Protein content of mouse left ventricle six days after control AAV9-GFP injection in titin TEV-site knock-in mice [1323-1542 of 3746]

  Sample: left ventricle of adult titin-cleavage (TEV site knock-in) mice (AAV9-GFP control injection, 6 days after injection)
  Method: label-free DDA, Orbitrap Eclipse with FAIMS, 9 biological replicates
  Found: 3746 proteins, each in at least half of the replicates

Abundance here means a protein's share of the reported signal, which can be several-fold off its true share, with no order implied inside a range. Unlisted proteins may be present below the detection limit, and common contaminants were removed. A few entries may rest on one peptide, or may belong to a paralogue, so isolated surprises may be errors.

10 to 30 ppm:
  2310061I04Rik – RIKEN cDNA 2310061I04 gene
  Abcc9 – ATP-binding cassette sub-family C member 9
  Abhd10 – Palmitoyl-protein thioesterase ABHD10, mitochondrial
  Acly – ATP-citrate synthase
  Acot7 – Cytosolic acyl coenzyme A thioester hydrolase
  Adrm1 – Proteasomal ubiquitin receptor ADRM1
  Agrn – Agrin
  Akap12 – A-kinase anchor protein 12
  Akr1a1 – Aldo-keto reductase family 1 member A1
  Akr1e2 – 1,5-anhydro-D-fructose reductase
  Ampd3 – AMP deaminase
  Ank3 – Ankyrin-3
  Anp32e – Acidic leucine-rich nuclear phosphoprotein 32 family member E
  Apex1 – DNA-(apurinic or apyrimidinic site) endonuclease
  Apoa1 – Apolipoprotein A-I
  Apoa2 – Apolipoprotein A-II
  Appl1 – DCC-interacting protein 13-alpha
  Arcn1 – Coatomer subunit delta
  As3mt – Arsenite methyltransferase
  Asah1 – Acid ceramidase
  Atl2 – Atlastin-2
  Atl3 – Atlastin-3
  B2m – Beta-2-microglobulin
  Bag6 – BCL2-associated athanogene 6
  Banf1 – Barrier-to-autointegration factor
  Blvra – Biliverdin reductase A
  Calm2 – Calmodulin-2
  Camk2a – Calcium/calmodulin-dependent protein kinase type II subunit alpha
  Camsap1 – Calmodulin-regulated spectrin-associated protein 1
  Cd34 – Hematopoietic progenitor cell antigen CD34
  Chordc1 – Cysteine and histidine-rich domain-containing protein 1
  Ckap5 – Cytoskeleton-associated protein 5
  Cnn2 – Calponin-2
  Cnn3 – Calponin-3
  Col4a2 – Collagen alpha-2(IV) chain
  Copb2 – Coatomer subunit beta'
  Copg1 – Coatomer subunit gamma-1
  Coro1b – Coronin-1B
  Cotl1 – Coactosin-like protein
  Cpped1 – Serine/threonine-protein phosphatase CPPED1
  Crkl – Crk-like protein
  Cryz – Quinone oxidoreductase
  Ctbp1 – C-terminal-binding protein 1
  Cul1 – Cullin-1
  Cul3 – Cullin-3
  Cyp4b1 – Cytochrome P450 4B1
  Dbnl – Drebrin-like protein
  Dctn2 – Dynactin subunit 2
  Dhrs1 – Dehydrogenase/reductase SDR family member 1
  Dhrs7 – Dehydrogenase/reductase SDR family member 7
  Dkc1 – H/ACA ribonucleoprotein complex subunit DKC1
  Dlg1 – Disks large homolog 1
  Dnajc13 – DnaJ heat shock protein family (Hsp40) member C13
  Dsc2 – Desmocollin-2
  Dync1li2 – Dynein light intermediate chain
  Ears2 – Nondiscriminating glutamyl-tRNA synthetase EARS2, mitochondrial
  Echdc2 – Enoyl-CoA hydratase domain-containing protein 2, mitochondrial
  Ehbp1l1 – EH domain-binding protein 1-like protein 1
  Eif2s1 – Eukaryotic translation initiation factor 2 subunit 1
  Eif3j2 – Eukaryotic translation initiation factor 3 subunit J-B
  Eif4g2 – Eukaryotic translation initiation factor 4 gamma 2
  Eif5b – Eukaryotic translation initiation factor 5B
  Epb42 – Protein 4.2
  Eps15 – Epidermal growth factor receptor pathway substrate 15 isoform B
  Erp29 – Endoplasmic reticulum resident protein 29
  Fadd – FAS-associated death domain protein
  Fah – Fumarylacetoacetase
  Fdxr – NADPH:adrenodoxin oxidoreductase, mitochondrial
  Fhod3 – FH1/FH2 domain-containing protein 3
  Flad1 – FAD synthase
  Fyco1 – FYVE and coiled-coil domain-containing protein 1
  Galt – Galactose-1-phosphate uridylyltransferase
  Gbp2 – Guanylate-binding protein 2
  Gcat – 2-amino-3-ketobutyrate coenzyme A ligase, mitochondrial
  Glul – Glutamine synthetase
  Gsk3a – Glycogen synthase kinase-3 alpha
  Gsk3b – Glycogen synthase kinase-3 beta
  Guf1 – Translation factor Guf1, mitochondrial
  H2-Q10 – H-2 class I histocompatibility antigen, Q10 alpha chain
  Hacd3 – Very-long-chain (3R)-3-hydroxyacyl-CoA dehydratase 3
  Hdgfl3 – Hepatoma-derived growth factor-related protein 3
  Hnrnpc – Heterogeneous nuclear ribonucleoproteins C1/C2
  Hp1bp3 – Heterochromatin protein 1-binding protein 3
  Hsph1 – Heat shock protein 105 kDa
  Igbp1 – Immunoglobulin-binding protein 1
  Ighg1 – Ig gamma-1 chain C region secreted form
  Ighg2b – Immunoglobulin heavy constant gamma 2B
  Ighg2c – Immunoglobulin heavy constant gamma 2C
  Ilvbl – 2-hydroxyacyl-CoA lyase 2
  Inppl1 – Phosphatidylinositol 3,4,5-trisphosphate 5-phosphatase 2
  Isca2 – Iron-sulfur cluster assembly 2 homolog, mitochondrial
  Itga6 – Integrin alpha-6
  Kars – Lysine--tRNA ligase
  Kpna3 – Importin subunit alpha-4
  Kyat1 – Kynurenine--oxoglutarate transaminase 1
  Lars1 – Leucine--tRNA ligase, cytoplasmic
  Lbr – Delta(14)-sterol reductase LBR
  Lcp1 – Plastin-2
  Lman1 – Protein ERGIC-53
  Lsm2 – U6 snRNA-associated Sm-like protein LSm2
  Ly6a – Lymphocyte antigen 6A-2/6E-1
  Magohb – Protein mago nashi homolog 2
  Manf – Mesencephalic astrocyte-derived neurotrophic factor
  Maoa – Amine oxidase [flavin-containing] A
  Map4 – Microtubule-associated protein
  Mapk14 – Mitogen-activated protein kinase 14
  Mapk3 – Mitogen-activated protein kinase 3
  Mapkapk2 – MAP kinase-activated protein kinase 2
  Mars1 – Methionine--tRNA ligase, cytoplasmic
  Matr3 – Matrin-3
  Metap1 – Methionine aminopeptidase 1
  Mfn2 – Mitofusin-2
  Mpp1 – 55 kDa erythrocyte membrane protein
  Mrpl18 – Large ribosomal subunit protein uL18m
  Mrpl38 – Large ribosomal subunit protein mL38
  Mrpl39 – Large ribosomal subunit protein mL39
  Mrpl45 – Large ribosomal subunit protein mL45
  Msra – Mitochondrial peptide methionine sulfoxide reductase
  Mtfr1l – Mitochondrial fission regulator 1-like
  Mtnd4 – NADH-ubiquinone oxidoreductase chain 4
  Mtpn – Myotrophin
  Myo18b – Myosin XVIIIb
  Mypn – Myopalladin
  Naprt – Nicotinate phosphoribosyltransferase
  Ncln – BOS complex subunit NCLN
  Ndufaf3 – NADH dehydrogenase [ubiquinone] 1 alpha subcomplex assembly factor 3
  Ndufaf5 – Arginine-hydroxylase NDUFAF5, mitochondrial
  Nfu1 – NFU1 iron-sulfur cluster scaffold homolog, mitochondrial
  Nme3 – Nucleoside diphosphate kinase 3
  Nrap – Nebulin-related-anchoring protein
  Nrbp1 – Nuclear receptor-binding protein
  Nsf – Vesicle-fusing ATPase
  Nt5c – 5'(3')-deoxyribonucleotidase, cytosolic type
  Opa3 – Optic atrophy 3 protein homolog
  P4ha1 – Prolyl 4-hydroxylase subunit alpha-1
  Pafah1b1 – Platelet-activating factor acetylhydrolase IB subunit beta
  Palld – Palladin
  Pank4 – 4'-phosphopantetheine phosphatase
  Pdcd5 – Programmed cell death protein 5
  Pdcd6 – Programmed cell death protein 6
  Perm1 – PGC-1 and ERR-induced regulator in muscle protein 1
  Pnpt1 – Polyribonucleotide nucleotidyltransferase 1, mitochondrial
  Poglut3 – Protein O-glucosyltransferase 3
  Por – NADPH--cytochrome P450 reductase
  Ppp1r12b – Protein phosphatase 1 regulatory subunit
  Ppp1r3a – Protein phosphatase 1 regulatory subunit 3A
  Ppp2r5a – Serine/threonine-protein phosphatase 2A 56 kDa regulatory subunit alpha isoform
  Prkab2 – 5'-AMP-activated protein kinase subunit beta-2
  Prps1l3 – Ribose-phosphate diphosphokinase
  Prune1 – Exopolyphosphatase PRUNE1
  Prune2 – Protein prune homolog 2
  Prxl2b – Prostamide/prostaglandin F synthase
  Psmd1 – 26S proteasome non-ATPase regulatory subunit 1
  Ptcd3 – Small ribosomal subunit protein mS39
  Ptprz1 – Protein-tyrosine-phosphatase
  Rab12 – Ras-related protein Rab-12
  Rab18 – Ras-related protein Rab-18
  Rab21 – Ras-related protein Rab-21
  Rab35 – Ras-related protein Rab-35
  Rab3a – Ras-related protein Rab-3A
  Rab5c – Ras-related protein Rab-5C
  Rab9a – Ras-related protein Rab-9A
  Rap2c – Ras-related protein Rap-2c
  Raph1 – Ras association (RalGDS/AF-6) and pleckstrin homology domains 1
  Rbbp7 – Histone-binding protein RBBP7
  Rexo2 – Oligoribonuclease, mitochondrial
  Rhot1 – Mitochondrial Rho GTPase 1
  Rpl15 – Large ribosomal subunit protein eL15
  Rps16 – Small ribosomal subunit protein uS9
  Rps18 – Small ribosomal subunit protein uS13
  Rps28 – 40S ribosomal protein S28
  Rps8 – Small ribosomal subunit protein eS8
  Rps9 – Small ribosomal subunit protein uS4
  Rrad – GTP-binding protein
  S100a10 – Protein S100-A10
  Sacm1l – Phosphatidylinositol-3-phosphatase SAC1
  Sae1 – SUMO-activating enzyme subunit 1
  Scfd1 – Sec1 family domain-containing protein 1
  Sec24c – Sec24-related gene family, member C (S. cerevisiae)
  Sephs2 – Selenide, water dikinase 2
  Septin11 – Septin-11
  Serpina6 – Corticosteroid-binding globulin
  Serpind1 – Heparin cofactor 2
  Sgcb – Beta-sarcoglycan
  Sh3bgrl – Adapter Sh3bgrl
  Sirt5 – NAD-dependent protein deacylase sirtuin-5, mitochondrial
  Skic8 – Superkiller complex protein 8
  Slc25a42 – Mitochondrial coenzyme A transporter SLC25A42
  Slc30a9 – Proton-coupled zinc antiporter SLC30A9, mitochondrial
  Snx6 – Sorting nexin-6
  Snx9 – Sorting nexin-9
  Spag9 – C-Jun-amino-terminal kinase-interacting protein 4
  Srsf7 – Serine/arginine-rich splicing factor 7
  Ssb – Lupus La protein homolog
  Strap – Serine-threonine kinase receptor-associated protein
  Stx12 – Syntaxin-12
  Supv3l1 – ATP-dependent RNA helicase SUPV3L1, mitochondrial
  Tacc2 – Transforming acidic coiled-coil-containing protein 2
  Taco1 – Translational activator of cytochrome c oxidase 1
  Tars1 – Threonine--tRNA ligase 1, cytoplasmic
  Tars2 – Threonine--tRNA ligase, mitochondrial
  Tfg – TFG protein
  Tha1 – L-threonine aldolase
  Tmco1 – Calcium load-activated calcium channel
  Tmem43 – Transmembrane protein 43
  Tmlhe – Trimethyllysine dioxygenase, mitochondrial
  Tmod3 – Tropomodulin-3
  Tnpo1 – Transportin-1
  Tollip – Toll-interacting protein
  Trabd – TraB domain-containing protein
  Trim55 – Tripartite motif-containing 55
  Txnl1 – Thioredoxin-like protein 1
  Uba5 – Ubiquitin-like modifier-activating enzyme 5
  Ube2o – (E3-independent) E2 ubiquitin-conjugating enzyme UBE2O
  Ubxn1 – UBX domain-containing protein 1
  Uchl3 – Ubiquitin carboxyl-terminal hydrolase isozyme L3
  Uqcc1 – Ubiquinol-cytochrome-c reductase complex assembly factor 1
  Usp24 – Ubiquitinyl hydrolase 1
  Vps33a – Vacuolar protein sorting-associated protein 33A
  Wdr37 – WD repeat-containing protein 37